## LOC100783173 (malate dehydrogenase), Glycine max

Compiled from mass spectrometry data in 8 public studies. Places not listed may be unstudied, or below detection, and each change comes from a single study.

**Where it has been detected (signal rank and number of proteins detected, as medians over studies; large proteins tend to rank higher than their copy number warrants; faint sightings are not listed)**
* alternative protein food  no. 150 of 4300 (1 study)
* root  no. 450 of 5500 (1 study)
* leaf  no. 510 of 1800 (3 studies, 210 to 1300)
* seed  no. 760 of 3500 (1 study)
* leaf (Glycine max with Tetranychus urticae)  no. 430 of 840 (1 study)
* radicle  no. 860 of 3100 (1 study)
* tofu  no. 920 of 1300 (1 study)

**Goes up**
* low phosphate vs high phosphate, in first trifoliate leaves of soybean (Williams 82) seedlings grown hydroponically: 1.8× (n=3)